ECSOD (Superoxide dismutase), Bos taurus

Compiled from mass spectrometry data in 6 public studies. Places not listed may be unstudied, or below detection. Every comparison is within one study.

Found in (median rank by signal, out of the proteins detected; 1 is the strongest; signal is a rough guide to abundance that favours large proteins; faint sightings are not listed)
• testis — #140 of 4400 (1 study)
• vitreous humor — #190 of 1200 (1 study)
• submandibular gland — #1400 of 3100 (1 study)
• cumulus cells — #1400 of 2100 (1 study)

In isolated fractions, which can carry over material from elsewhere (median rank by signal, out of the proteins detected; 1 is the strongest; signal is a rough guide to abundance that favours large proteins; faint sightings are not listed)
• ovarian medulla, decellularized extracellular matrix — #150 of 2200 (1 study)
• ovarian cortex, decellularized extracellular matrix — #210 of 1900 (1 study)
• oviduct, decellularized extracellular matrix — #290 of 2500 (1 study)
• endometrium, decellularized extracellular matrix — #420 of 1900 (1 study)

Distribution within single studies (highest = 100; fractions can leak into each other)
• ovarian medulla decellularized extracellular matrix 100, ovarian cortex decellularized extracellular matrix 65, oviduct decellularized extracellular matrix 27, endometrium decellularized extracellular matrix 20

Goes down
• anterior pituitary gland of 21-week-old Angus heifer calves; high plane of nutrition vs moderate plane of nutrition: 1.7x (n=12)